# Protein STB5 (STB5), Saccharomyces cerevisiae [P38699]

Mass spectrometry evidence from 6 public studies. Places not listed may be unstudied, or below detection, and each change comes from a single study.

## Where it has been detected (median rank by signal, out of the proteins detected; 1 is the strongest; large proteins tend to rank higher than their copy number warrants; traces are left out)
* cultured cells: rank 2200 of 4000 (4 studies, 1700 to 2500)

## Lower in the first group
* chromatin fraction of alpha-factor G1-arrested Saccharomyces cerevisiae cells; Zeocin vs untreated, in wild-type cells: 2.6x (n=3)

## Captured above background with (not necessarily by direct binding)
* anti-FLAG pull-downs from Saccharomyces cerevisiae cells; FLAG-tagged Jlp2 pull-down vs HA-tagged Jlp2 control: quantified only in Jlp2-FLAG (n=4)